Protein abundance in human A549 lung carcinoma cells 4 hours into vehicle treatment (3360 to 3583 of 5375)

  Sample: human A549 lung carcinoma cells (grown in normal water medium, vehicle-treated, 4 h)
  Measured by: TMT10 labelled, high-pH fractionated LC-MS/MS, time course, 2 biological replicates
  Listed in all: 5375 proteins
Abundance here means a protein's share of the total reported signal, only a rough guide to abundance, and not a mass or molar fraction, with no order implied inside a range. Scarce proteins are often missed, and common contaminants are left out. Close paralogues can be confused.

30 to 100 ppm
Putative protein-lysine deacylase ABHD14B (ABHD14B); Acetyl-coenzyme A synthetase, cytoplasmic (ACSS2); Afadin (AFDN); A-kinase anchor protein 10, mitochondrial (AKAP10); 5-aminolevulinate synthase, non-specific, mitochondrial (ALAS1); Aldehyde dehydrogenase family 3 member B1 (ALDH3B1); Succinate-semialdehyde dehydrogenase, mitochondrial (ALDH5A1); Alpha-1,3/1,6-mannosyltransferase ALG2 (ALG2); Anaphase-promoting complex subunit 16 (ANAPC16); Ankyrin repeat and LEM domain-containing protein 2 (ANKLE2).
AP-3 complex subunit mu-1 (AP3M1); DCC-interacting protein 13-beta (APPL2); E3 ubiquitin-protein ligase ARIH2 (ARIH2); Ubiquitin-like modifier-activating enzyme ATG7 (ATG7); ATP synthase F(1) complex subunit delta, mitochondrial (ATP5F1D); ATP synthase F(0) complex subunit j, mitochondrial (ATP5MJ); Renin receptor (ATP6AP2); Cell death regulator Aven (AVEN); Galactosylgalactosylxylosylprotein 3-beta-glucuronosyltransferase 3 (B3GAT3); Bcl2-associated agonist of cell death (BAD).
BAG family molecular chaperone regulator 5 (BAG5); BAH and coiled-coil domain-containing protein 1 (BAHCC1); BLOC-1-related complex subunit 5 (BORCS5); Integrator complex assembly factor BRAT1 (BRAT1); TATA-binding protein-associated factor 172 (BTAF1); Peripheral plasma membrane protein CASK (CASK); Coiled-coil and C2 domain-containing protein 1A (CC2D1A); Coiled-coil domain-containing protein 50 (CCDC50); Coiled-coil domain-containing protein 91 (CCDC91); Coiled-coil domain-containing protein 97 (CCDC97).
Lymphocyte function-associated antigen 3 (CD58); Mitochondrial tRNA methylthiotransferase CDK5RAP1 (CDK5RAP1); Cilia- and flagella-associated protein 36 (CFAP36); Serine/threonine-protein kinase Chk1 (CHEK1); Probable cytosolic iron-sulfur protein assembly protein CIAO1 (CIAO1); C-Maf-inducing protein (CMIP); Conserved oligomeric Golgi complex subunit 7 (COG7); COP9 signalosome complex subunit 7b (COPS7B); Atypical kinase COQ8B, mitochondrial (COQ8B); Spliceosome-associated protein CWC27 homolog (CWC27).
Acyl-CoA-binding protein (DBI); Dynactin subunit 4 (DCTN4); Probable ATP-dependent RNA helicase DDX28 (DDX28); Deoxyribose-phosphate aldolase (DERA); Delta(24)-sterol reductase (DHCR24); Dehydrogenase/reductase SDR family member 4 (DHRS4); ATP-dependent RNA helicase DHX8 (DHX8); Disks large homolog 1 (DLG1); DnaJ homolog subfamily C member 25 (DNAJC25); Protein DPCD (DPCD).
Dynein light chain roadblock-type 1 (DYNLRB1); Engulfment and cell motility protein 1 (ELMO1); Elongator complex protein 2 (ELP2); GTPase Era, mitochondrial (ERAL1); Endoplasmic reticulum metallopeptidase 1 (ERMP1); Exosome complex component RRP41 (EXOSC4); Histone-lysine N-methyltransferase EZH2 (EZH2); Protein FAM83G (FAM83G); Squalene synthase (FDFT1); Adrenodoxin, mitochondrial (FDX1).
FAD synthase (FLAD1); Protein furry homolog-like (FRYL); Ferritin heavy chain (FTH1); Glutamyl-tRNA(Gln) amidotransferase subunit C, mitochondrial (GATC); Intron Large complex component GCFC2 (GCFC2); GH3 domain-containing protein (GHDC); Glomulin (GLMN); Cytokine-like nuclear factor N-PAC (GLYR1); Golgi-associated PDZ and coiled-coil motif-containing protein (GOPC); Golgi SNAP receptor complex member 1 (GOSR1).
GPI-anchor transamidase component GPAA1 (GPAA1); GPN-loop GTPase 1 (GPN1); Protein Aster-A (GRAMD1A); Transcription initiation factor IIA subunit 2 (GTF2A2); Glycogenin-1 (GYG1); Glycogen [starch] synthase, muscle (GYS1); Histone deacetylase 7 (HDAC7); 5'-deoxynucleotidase HDDC2 (HDDC2); Protein HGH1 homolog (HGH1); 4-hydroxyphenylpyruvate dioxygenase-like protein (HPDL).
Interferon-induced 35 kDa protein (IFI35); Insulin-like growth factor 2 mRNA-binding protein 2 (IGF2BP2); Immunoglobulin superfamily member 3 (IGSF3); 2-hydroxyacyl-CoA lyase 2 (ILVBL); Inositol polyphosphate 5-phosphatase K (INPP5K); Importin-8 (IPO8); Isochorismatase domain-containing protein 1 (ISOC1); E3 ubiquitin-protein ligase Itchy homolog (ITCH); Katanin p60 ATPase-containing subunit A1 (KATNA1); Uncharacterized protein KIAA1143 (KIAA1143).
Kinesin-like protein KIF13B (KIF13B); Importin subunit alpha-4 (KPNA3); Lysosome-associated membrane glycoprotein 2 (LAMP2); Ragulator complex protein LAMTOR1 (LAMTOR1); RNA polymerase-associated protein LEO1 (LEO1); LIM domain and actin-binding protein 1 (LIMA1); LLGL scribble cell polarity complex component 2 (LLGL2); U6 snRNA-associated Sm-like protein LSm4 (LSM4); Latexin (LXN); Protein LZIC (LZIC).
Transcription factor MafG (MAFG); Microtubule-associated protein 1 light chain 3 beta (MAP1LC3B/MAP1LC3B2/MAP1LC3A); Mitogen-activated protein kinase kinase kinase kinase 5 (MAP4K5); Microtubule-associated protein RP/EB family member 2 (MAPRE2); Mediator of RNA polymerase II transcription subunit 15 (MED15); Mediator of RNA polymerase II transcription subunit 23 (MED23); Microfibrillar-associated protein 1 (MFAP1); [F-actin]-monooxygenase MICAL3 (MICAL3); MICAL-like protein 1 (MICALL1); Myeloid leukemia factor 2 (MLF2).
Motile sperm domain-containing protein 2 (MOSPD2); Large ribosomal subunit protein uL16m (MRPL16); Large ribosomal subunit protein uL23m (MRPL23); Large ribosomal subunit protein uL30m (MRPL30); Small ribosomal subunit protein bS1m (MRPS28); Small ribosomal subunit protein mS33 (MRPS33); Myeloid-associated differentiation marker (MYADM); Unconventional myosin-IXb (MYO9B); Arylamine N-acetyltransferase 1 (NAT1); NADH dehydrogenase [ubiquinone] 1 beta subcomplex subunit 8, mitochondrial (NDUFB8).
NADH dehydrogenase [ubiquinone] flavoprotein 3, mitochondrial (NDUFV3); Protein NEDD1 (NEDD1); Nuclear factor 1 A-type (NFIA); H/ACA ribonucleoprotein complex subunit 3 (NOP10); Non-structural maintenance of chromosomes element 1 homolog (NSMCE1); Diphosphoinositol polyphosphate phosphohydrolase 2 (NUDT4); Nucleoporin Nup43 (NUP43); O60344; Optineurin (OPTN); Oxysterol-binding protein-related protein 10 (OSBPL10).
Protein PALS1 (PALS1); Pyruvate dehydrogenase phosphatase regulatory subunit, mitochondrial (PDPR); PHD finger protein 14 (PHF14); Phosphorylase b kinase regulatory subunit beta (PHKB); Phosphatidylinositol 5-phosphate 4-kinase type-2 beta (PIP4K2B); Serine/threonine-protein kinase N2 (PKN2); 1-phosphatidylinositol 4,5-bisphosphate phosphodiesterase gamma-1 (PLCG1); 5'-3' exonuclease PLD3 (PLD3); Phospholipid scramblase 1 (PLSCR1); GDP-fucose protein O-fucosyltransferase 1 (POFUT1).
DNA-directed RNA polymerases I and III subunit RPAC1 (POLR1C); Protein phosphatase 1F (PPM1F); Protein phosphatase inhibitor 2 (PPP1R2/PPP1R2B); Serine/threonine-protein phosphatase 2A 65 kDa regulatory subunit A beta isoform (PPP2R1B); Proline-rich protein PRCC (PRCC); Phosphatidylserine synthase 2 (PTDSS2); Protein tyrosine phosphatase type IVA 1 (PTP4A1); Tyrosine-protein phosphatase non-receptor type 9 (PTPN9); Ras-related protein Rab-4A (RAB4A); Ras-related protein Rab-9A (RAB9A).
Rab9 effector protein with kelch motifs (RABEPK); Ribokinase (RBKS); RNA-binding protein 45 (RBM45); RNA-binding motif protein, X-linked 2 (RBMX2); RCC1-like G exchanging factor-like protein (RCC1L); Protein RER1 (RER1); Rapamycin-insensitive companion of mTOR (RICTOR); E3 ubiquitin ligase RNF121 (RNF121/RNF175); Ribose-5-phosphate isomerase (RPIA); Ribonuclease P protein subunit p30 (RPP30).
Ribonuclease P protein subunit p38 (RPP38); Regulation of nuclear pre-mRNA domain-containing protein 2 (RPRD2); Rotatin (RTTN); RWD domain-containing protein 1 (RWDD1); Protein S100-A3 (S100A3); Small COPII coat GTPase SAR1B (SAR1B); Splicing factor, arginine/serine-rich 19 (SCAF1); SCY1-like protein 2 (SCYL2); Syntenin-1 (SDCBP); SEC14-like protein 2 (SEC14L2).
Selenoprotein S (SELENOS); Superkiller complex protein 2 (SKIC2); Solute carrier family 22 member 3 (SLC22A3); Vacuolar-sorting protein SNF8 (SNF8); Sorting nexin-17 (SNX17); Sorting nexin-27 (SNX27); Sorting nexin-4 (SNX4); Transcription factor Sp1 (SP1); Kinetochore protein Spc24 (SPC24); Signal peptidase complex subunit 1 (SPCS1).
Translocon-associated protein subunit delta (SSR4); Syntaxin-4 (STX4); Syntaxin-5 (STX5); Syntaxin-binding protein 1 (STXBP1); SUZ RNA-binding domain-containing (SZRD1); Transcription initiation factor TFIID subunit 7 (TAF7); Protein TASOR (TASOR); Tax1-binding protein 3 (TAX1BP3); Testis-expressed protein 264 (TEX264); Thymocyte nuclear protein 1 (THYN1).
Transmembrane protein 11, mitochondrial (TMEM11); Transmembrane protein 115 (TMEM115); Transmembrane protein 126A (TMEM126A); Protein kish-A (TMEM167A); Transmembrane protein 205 (TMEM205); Transmembrane protein 209 (TMEM209); Sigma intracellular receptor 2 (TMEM97); Thymosin beta-4 (TMSB4X/TMSB10); Thiol S-methyltransferase TMT1B (TMT1B); Trinucleotide repeat-containing gene 18 protein (TNRC18).
DNA topoisomerase 3-alpha (TOP3A); TOX high mobility group box family member 4 (TOX4); Apoptosis-stimulating of p53 protein 2 (TP53BP2); Tripeptidyl-peptidase 1 (TPP1); tRNA-splicing endonuclease subunit Sen34 (TSEN34); Tetraspanin-14 (TSPAN14); Testis-specific Y-encoded-like protein 1 (TSPYL1); Titin (TTN); Thioredoxin, mitochondrial (TXN2); Ubiquitin-conjugating enzyme E2 R2 (UBE2R2).
Ubiquitin conjugation factor E4 A (UBE4A); RING finger protein unkempt homolog (UNK); Ubiquitin-related modifier 1 (URM1); Vesicle-associated membrane protein 8 (VAMP8); Very low-density lipoprotein receptor (VLDLR); Syndetin (VPS50); WD repeat-containing protein 46 (WDR46); Integrator complex assembly factor WDR73 (WDR73); Protein Wiz (WIZ); Exportin-4 (XPO4).
Protein YIPF5 (YIPF5); Zinc finger CCCH domain-containing protein 13 (ZC3H13); Palmitoyltransferase ZDHHC20 (ZDHHC20/ZDHHC2); E3 ubiquitin-protein ligase ZFP91 (ZFP91).